== tuba5 – Tubulin alpha chain in Danio rerio ==

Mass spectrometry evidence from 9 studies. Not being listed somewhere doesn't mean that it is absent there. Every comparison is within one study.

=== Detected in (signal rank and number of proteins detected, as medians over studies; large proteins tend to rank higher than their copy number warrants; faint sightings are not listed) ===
- PAC2 cells — rank 64 of 6400 (1 study)
- sperm — rank 100 of 4700 (1 study)
- testis — rank 400 of 1100 (1 study)
- gastrointestinal tract — rank 640 of 1700 (1 study)
- eye — rank 840 of 2700 (1 study)
- liver — rank 1200 of 5200 (1 study)
- larva — rank 1500 of 6000 (1 study)
- embryo — rank 790 of 1500 (1 study)

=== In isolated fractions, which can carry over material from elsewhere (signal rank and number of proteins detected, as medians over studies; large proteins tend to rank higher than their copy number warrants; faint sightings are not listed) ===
- lens, cortex — rank 60 of 1600 (1 study)
- lens, nucleus — rank 90 of 1500 (1 study)